**Obstructed versus sham-operated mouse kidney proteome (rows 1–209 of 1885)**

Unilateral ureteral obstruction ties off one ureter so that urine backs up into that kidney. This causes tubular injury, inflammation and progressive interstitial fibrosis, and it is a standard mouse model of chronic kidney disease. Whole obstructed kidneys were compared with kidneys from sham-operated mice by label-free LC-MS/MS. The study links the loss of the glucose transporter SGLT2 (Slc5a2) to lower serum 1,5-anhydroglucitol, which it reports protects against fibrosis. Restoring SGLT2 was therefore beneficial in this model, contrary to the usual view that blocking SGLT2 protects the kidney.

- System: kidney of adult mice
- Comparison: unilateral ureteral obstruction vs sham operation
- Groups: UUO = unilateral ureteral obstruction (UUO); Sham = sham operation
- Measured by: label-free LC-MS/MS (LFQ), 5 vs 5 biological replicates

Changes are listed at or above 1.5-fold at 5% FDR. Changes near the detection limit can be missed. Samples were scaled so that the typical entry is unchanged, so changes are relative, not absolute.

Of 2890 proteins tested, 886 were higher and 999 lower in “UUO” than in “Sham”.

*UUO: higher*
- Dihydropyrimidinase-related protein 3 (Dpysl3); 480x, 5/5 agree
- Cytoskeleton-associated protein 4 (Ckap4); 240x, 5/5 agree
- Collagen alpha-1(XII) chain (Col12a1); 200x, 5/5 agree
- Fibrillin-1 (Fbn1); 180x, 5/5 agree
- Creatine kinase B-type (Ckb); 150x, 5/5 agree
- NK13 (Serpinb6b); 140x, 5/5 agree
- Myoferlin (Myof); 130x, 5/5 agree
- Acid ceramidase (Asah1); 120x, 5/5 agree
- Reticulocalbin-3 (Rcn3); 110x, 5/5 agree
- Coronin-1A (Coro1a); 110x, 5/5 agree
- Galectin-3-binding protein (Lgals3bp); 98x, 5/5 agree
- Fascin (Fscn1); 97x, 5/5 agree
- Cytoglobin (Cygb); 94x, 5/5 agree
- Keratin, type II cytoskeletal 8 (Krt8); 93x, 5/5 agree
- Prolow-density lipoprotein receptor-related protein 1 (Lrp1); 85x, 5/5 agree
- Insulin-like growth factor-binding protein 7 (Igfbp7); 69x, 5/5 agree
- Extended synaptotagmin-1 (Esyt1); 60x, 5/5 agree
- Keratin, type II cytoskeletal 7 (Krt7); 59x, 5/5 agree
- Plasma protease C1 inhibitor (Serping1); 58x, 5/5 agree
- Lumican (Lum); 57x, 5/5 agree
- DNA topoisomerase 2-beta (Top2b); 52x, 5/5 agree
- E3 ubiquitin-protein ligase RNF213 (Rnf213); 51x, 5/5 agree
- Immunoglobulin heavy constant alpha (Igha); 51x, 5/5 agree
- Plectin (Plec); 50x, 5/5 agree
- Pigment epithelium-derived factor (Serpinf1); 49x, 5/5 agree
- Transmembrane protein 43 (Tmem43); 44x, 5/5 agree
- Major urinary protein 3 (Mup3); 43x, 5/5 agree
- Prolargin (Prelp); 43x, 5/5 agree
- Guanylate-binding protein 2 (Gbp2); 43x, 5/5 agree
- Biglycan (Bgn); 41x, 5/5 agree
- Keratin, type I cytoskeletal 19 (Krt19); 39x, 5/5 agree
- Septin-8 (Septin8); 34x, 5/5 agree
- Heat shock protein beta-1 (Hspb1); 33x, 5/5 agree
- LIM domain and actin-binding protein 1 (Lima1); 32x, 5/5 agree
- Glutathione S-transferase omega-1 (Gsto1); 32x, 5/5 agree
- Galectin-3 (Lgals3); 30x, 5/5 agree
- Palmitoyl-protein thioesterase 1 (Ppt1); 30x, 5/5 agree
- C-type mannose receptor 2 (Mrc2); 28x, 5/5 agree
- Protein S100-A8 (S100a8); 28x, 5/5 agree
- Collagen alpha-1(XIV) chain (Col14a1); 28x, 5/5 agree
- Inter-alpha-trypsin inhibitor heavy chain H3 (Itih3); 27x, 5/5 agree
- EMILIN-1 (Emilin1); 27x, 5/5 agree
- Protein Z-dependent protease inhibitor (Serpina10); 27x, 5/5 agree
- 116 kDa U5 small nuclear ribonucleoprotein component (Eftud2); 26x, 5/5 agree
- Tyrosine-protein phosphatase non-receptor type 6 (Ptpn6); 26x, 5/5 agree
- Uromodulin (Umod); 26x, 5/5 agree
- Annexin A3 (Anxa3); 25x, 5/5 agree
- Annexin A1 (Anxa1); 25x, 5/5 agree
- Ankycorbin (Rai14); 24x, 5/5 agree
- Signal transducer and activator of transcription 3 (Stat3); 24x, 5/5 agree
- Splicing factor U2AF 65 kDa subunit (U2af2); 24x, 5/5 agree
- High mobility group protein B2 (Hmgb2); 23x, 5/5 agree

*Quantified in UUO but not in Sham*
- Tenascin (Tnc); 5/5 replicates
- Transforming growth factor-beta-induced protein ig-h3 (Tgfbi); 5/5 replicates
- H-2 class II histocompatibility antigen, A-Q alpha chain (H2-Aa); 5/5 replicates
- Retinal dehydrogenase 2 (Aldh1a2); 5/5 replicates
- Microtubule-associated protein 4 (Map4); 5/5 replicates
- Thy-1 membrane glycoprotein (Thy1); 5/5 replicates
- Murinoglobulin-2 (Mug2); 4/5 replicates
- Receptor-type tyrosine-protein phosphatase C (Ptprc); 5/5 replicates
- Macrophage mannose receptor 1 (Mrc1); 5/5 replicates
- Major facilitator superfamily domain-containing protein 10 (Mfsd10); 4/5 replicates
- Calponin-2 (Cnn2); 5/5 replicates
- Lactadherin (Mfge8); 5/5 replicates
- H-2 class II histocompatibility antigen gamma chain (Cd74); 5/5 replicates
- Spondin-1 (Spon1); 5/5 replicates
- Mimecan (Ogn); 5/5 replicates
- Peroxidasin homolog (Pxdn); 5/5 replicates
- Allograft inflammatory factor 1 (Aif1); 5/5 replicates
- Nestin (Nes); 5/5 replicates
- Metalloreductase STEAP3 (Steap3); 5/5 replicates
- Interferon-activable protein 202 (Ifi202); 4/5 replicates
- Coagulation factor XIII A chain (F13a1); 5/5 replicates
- Phospholipase B-like 1 (Plbd1); 5/5 replicates
- Ras-related C3 botulinum toxin substrate 2 (Rac2); 5/5 replicates
- Dipeptidyl peptidase 1 (Ctsc); 5/5 replicates
- Polymeric immunoglobulin receptor (Pigr); 5/5 replicates
- Integrin beta-2 (Itgb2); 5/5 replicates
- Fibulin-1 (Fbln1); 5/5 replicates
- SPARC (Sparc); 5/5 replicates
- Periostin (Postn); 5/5 replicates
- Diamine oxidase [copper-containing] (Aoc1); 5/5 replicates
- Brain acid soluble protein 1 (Basp1); 5/5 replicates
- Ig gamma-3 chain C region (Ighg3); 5/5 replicates
- Kininogen 2 (Kng2); 4/5 replicates
- High mobility group protein HMG-I/HMG-Y (Hmga1); 5/5 replicates
- Macrophage galactose N-acetyl-galactosamine specific lectin 2 (Mgl2); 5/5 replicates
- Complement C1q subcomponent subunit B (C1qb); 5/5 replicates
- Alpha-N-acetylgalactosaminidase (Naga); 5/5 replicates
- Inactive tyrosine-protein kinase 7 (Ptk7); 5/5 replicates
- Proliferating cell nuclear antigen (Pcna); 5/5 replicates
- CYFIP-related Rac1 interactor B (Cyrib); 5/5 replicates
- Uncharacterized protein C1orf198 homolog (Q8C3W1); 5/5 replicates
- Vascular cell adhesion protein 1 (Vcam1); 5/5 replicates
- Proteasome subunit beta type-9 (Psmb9); 5/5 replicates
- Complement factor D (Cfd); 5/5 replicates
- Aldose reductase-related protein 2 (Akr1b8); 5/5 replicates
- Myeloperoxidase (Mpo); 4/5 replicates
- Guanylate cyclase soluble subunit alpha-1 (Gucy1a1); 5/5 replicates
- NADPH oxidase 2 (Cybb); 5/5 replicates
- Adipocyte enhancer-binding protein 1 (Aebp1); 5/5 replicates
- Lactotransferrin (Ltf); 5/5 replicates
- Collagen alpha-1(V) chain (Col5a1); 5/5 replicates
- Interferon-activable protein 204 (Ifi204); 5/5 replicates
- Twinfilin-2 (Twf2); 5/5 replicates

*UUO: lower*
- Cytochrome P450 4A12A (Cyp4a12a); 610x, 3/3 agree
- Acetyl-coenzyme A thioesterase (Acot12); 260x, 2/2 agree
- Enoyl-[acyl-carrier-protein] reductase, mitochondrial (Mecr); 180x, 5/5 agree
- 3-hydroxyanthranilate 3,4-dioxygenase (Haao); 170x, 3/3 agree
- Dimethylglycine dehydrogenase, mitochondrial (Dmgdh); 150x, 4/4 agree
- Unconventional myosin-VIIb (Myo7b); 140x, 3/3 agree
- Cystathionine beta-synthase (Cbs); 130x, 3/3 agree
- Alanine--glyoxylate aminotransferase 2, mitochondrial (Agxt2); 120x, 2/2 agree
- Sodium/glucose cotransporter 2 (Slc5a2); 120x, 3/3 agree
- UDP-glucuronosyltransferase 3A1 (Ugt3a1); 120x, 3/3 agree
- Malonyl-CoA decarboxylase, mitochondrial (Mlycd); 110x, 2/2 agree
- Inositol oxygenase (Miox); 97x, 3/3 agree
- Solute carrier family 22, member 30 (Slc22a30); 91x, 2/2 agree
- Hydroxyacid-oxoacid transhydrogenase, mitochondrial (Adhfe1); 91x, 3/3 agree
- NAD(P)H oxidoreductase RTN4IP1, mitochondrial (Rtn4ip1); 91x, 3/3 agree
- Proline dehydrogenase 1, mitochondrial (Prodh); 73x, 3/3 agree
- Phosphoenolpyruvate carboxykinase, cytosolic [GTP] (Pck1); 73x, 5/5 agree
- Phytanoyl-CoA dioxygenase, peroxisomal (Phyh); 65x, 4/4 agree
- Phenazine biosynthesis-like domain-containing protein 1 (Pbld1); 64x, 5/5 agree
- Solute carrier family 22 member 12 (Slc22a12); 64x, 3/3 agree
- Alkaline phosphatase, tissue-nonspecific isozyme (Alpl); 60x, 4/4 agree
- Cysteine desulfurase (Nfs1); 60x, 4/4 agree
- Enoyl-CoA delta isomerase 3, peroxisomal (Eci3); 59x, 5/5 agree
- Sodium-dependent phosphate transport protein 2A (Slc34a1); 58x, 3/3 agree
- Phenylalanine-4-hydroxylase (Pah); 57x, 5/5 agree
- Trimethyllysine dioxygenase, mitochondrial (Tmlhe); 57x, 2/2 agree
- Broad substrate specificity ATP-binding cassette transporter ABCG2 (Abcg2); 56x, 5/5 agree
- Collectrin (Cltrn); 55x, 5/5 agree
- Alpha-aminoadipic semialdehyde synthase, mitochondrial (Aass); 53x, 5/5 agree
- Acetoacetyl-CoA synthetase (Aacs); 50x, 4/4 agree
- Cytochrome P450 7B1 (Cyp7b1); 48x, 3/3 agree
- Pyridine nucleotide-disulfide oxidoreductase domain-containing protein 2 (Pyroxd2); 48x, 3/3 agree
- Malonate--CoA ligase ACSF3, mitochondrial (Acsf3); 46x, 3/3 agree
- Methylglutaconyl-CoA hydratase, mitochondrial (Auh); 45x, 3/3 agree
- Lanosterol 14-alpha demethylase (Cyp51a1); 44x, 2/2 agree
- Solute carrier family 22 member 6 (Slc22a6); 43x, 4/4 agree
- Enoyl-CoA hydratase domain-containing protein 3, mitochondrial (Echdc3); 43x, 4/4 agree
- Peroxisomal membrane protein 4 (Pxmp4); 42x, 5/5 agree
- Elongation factor G, mitochondrial (Gfm1); 40x, 3/3 agree
- Kynurenine formamidase (Afmid); 37x, 3/3 agree
- Kynurenine/alpha-aminoadipate aminotransferase, mitochondrial (Aadat); 37x, 4/4 agree
- Peroxisomal succinyl-coenzyme A thioesterase (Acot4); 36x, 2/2 agree
- Meprin A subunit beta (Mep1b); 35x, 4/4 agree
- Threonine synthase-like 2 (Thnsl2); 34x, 2/2 agree
- Amino acid transporter heavy chain SLC3A1 (Slc3a1); 34x, 5/5 agree
- Acyl-CoA dehydrogenase family member 11 (Acad11); 34x, 5/5 agree
- N-acetyltransferase 8 (Nat8); 34x, 2/2 agree
- Lon protease homolog 2, peroxisomal (Lonp2); 33x, 2/2 agree
- Acetyl-coenzyme A synthetase 2-like, mitochondrial (Acss1); 33x, 5/5 agree
- Villin-like protein (Vill); 32x, 3/3 agree
- Growth arrest-specific protein 2 (Gas2); 31x, 4/4 agree
- Mitochondrial coenzyme A transporter SLC25A42 (Slc25a42); 31x, 4/4 agree

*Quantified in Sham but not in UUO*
- SAFB-like transcription modulator (Sltm); 4/5 replicates
- Carbonic anhydrase 12 (Ca12); 5/5 replicates
- 2-amino-3-ketobutyrate coenzyme A ligase, mitochondrial (Gcat); 5/5 replicates
- Rootletin (Crocc); 5/5 replicates
- Beta-ureidopropionase (Upb1); 5/5 replicates
- Sodium- and chloride-dependent transporter XTRP3B (Slc6a20b/Slc6a20a); 5/5 replicates
- Beta-adrenergic receptor kinase 1 (Grk2); 5/5 replicates
- NAD-capped RNA hydrolase NUDT12 (Nudt12); 5/5 replicates
- Large neutral amino acids transporter small subunit 2 (Slc7a8); 5/5 replicates
- Solute carrier organic anion transporter family member 1A6 (Slco1a6); 5/5 replicates
- Atypical kinase COQ8A, mitochondrial (Coq8a); 5/5 replicates
- Sodium-dependent neutral amino acid transporter B(0)AT1 (Slc6a19); 5/5 replicates
- Angiotensin-converting enzyme 2 (Ace2); 5/5 replicates
- Tetratricopeptide repeat protein 36 (Ttc36); 5/5 replicates
- Mitochondrial 2-oxodicarboxylate carrier (Slc25a21); 5/5 replicates
- Peroxisomal membrane protein 11A (Pex11a); 5/5 replicates
- Y+L amino acid transporter 1 (Slc7a7); 5/5 replicates
- Protein FAM210A (Fam210a); 5/5 replicates
- Solute carrier family 25 member 45 (Slc25a45); 5/5 replicates
- Ribosome-recycling factor, mitochondrial (Mrrf); 4/5 replicates
- Band 4.1-like protein 3 (Epb41l3); 5/5 replicates
- Methylmalonic aciduria type A homolog, mitochondrial (Mmaa); 5/5 replicates
- Solute carrier family 25 member 16 (Slc25a16); 5/5 replicates
- Sodium-dependent phosphate transport protein 1 (Slc17a1); 5/5 replicates
- Solute carrier family 12 member 3 (Slc12a3); 5/5 replicates
- Acyl-CoA synthetase short-chain family member 3, mitochondrial (Acss3); 5/5 replicates
- Sucrase-isomaltase, intestinal (Mgam); 5/5 replicates
- Mitochondrial inner membrane protein OXA1L (Oxa1l); 5/5 replicates
- Angiopoietin-related protein 7 (Angptl7); 5/5 replicates
- Adrenodoxin, mitochondrial (Fdx1); 5/5 replicates
- Actin-binding LIM protein 1 (Ablim1); 4/5 replicates
- Serine hydrolase-like protein (Serhl); 5/5 replicates
- Cytochrome c oxidase assembly protein COX20, mitochondrial (Cox20); 5/5 replicates
- Carbonic anhydrase 14 (Ca14); 5/5 replicates
- All-trans-retinol 13,14-reductase (Retsat); 5/5 replicates
- Bis(5'-adenosyl)-triphosphatase (Fhit); 5/5 replicates
- Carbonic anhydrase 4 (Ca4); 5/5 replicates
- Parvalbumin alpha (Pvalb); 5/5 replicates
- Peroxisomal leader peptide-processing protease (Tysnd1); 5/5 replicates
- Large ribosomal subunit protein uL30m (Mrpl30); 5/5 replicates
- Ornithine decarboxylase (Odc1); 5/5 replicates
- Peroxynitrite isomerase THAP4 (Thap4); 5/5 replicates
- Carboxylic ester hydrolase (Ces2b); 5/5 replicates
- Sideroflexin-5 (Sfxn5); 4/5 replicates
- LETM1 domain-containing protein 1 (Letmd1); 4/5 replicates
- 3 beta-hydroxysteroid dehydrogenase/Delta 5-->4-isomerase type 2 (Hsd3b2); 5/5 replicates
- Transport and Golgi organization 2 homolog (Tango2); 5/5 replicates
- Peroxisomal membrane protein PEX16 (Pex16); 5/5 replicates
- S-methylmethionine--homocysteine S-methyltransferase BHMT2 (Bhmt2); 5/5 replicates
- 4-hydroxyphenylpyruvate dioxygenase (Hpd); 5/5 replicates
- 2-hydroxyacyl-CoA lyase 1 (Hacl1); 5/5 replicates
- Aquaporin-3 (Aqp3); 5/5 replicates

Extracellular matrix proteins (Col12a1, fibrillin-1, lumican, tenascin, Tgfbi) and immune-cell markers (Ptprc, Cd74, Mrc1, MHC class II) rise, along with the injury-associated keratins 8 and 7. Proximal tubule transporters and enzymes fall steeply, including the glucose transporter SGLT2 (Slc5a2), the phosphate transporter Slc34a1, urate transporter Slc22a12, Pck1 and Cyp4a12a, together with broad losses of mitochondrial and peroxisomal proteins. Much of this reflects a shift in cell make-up, with tubular epithelium lost and fibroblasts and leukocytes gained, rather than regulation within unchanged cells.